Title: Ammonium-dependent carbamoyl phosphate synthetase (CNAG_06112) in Cryptococcus neoformans [J9VY44]

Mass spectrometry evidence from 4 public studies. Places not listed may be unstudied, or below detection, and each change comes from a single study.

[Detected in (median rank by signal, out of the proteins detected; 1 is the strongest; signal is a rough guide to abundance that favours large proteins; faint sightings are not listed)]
cultured cells; rank 200 of 2700 (3 studies, 150 to 280)

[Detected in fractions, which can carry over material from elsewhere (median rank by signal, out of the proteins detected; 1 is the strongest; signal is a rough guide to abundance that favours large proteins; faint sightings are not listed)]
cultured cells, cytoplasm; rank 240 of 820 (1 study)

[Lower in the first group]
DMEM at 37°C and 5% CO2 vs YPD at 30°C, wild type — Cryptococcus neoformans KN99 cells — 1.6x (n=4)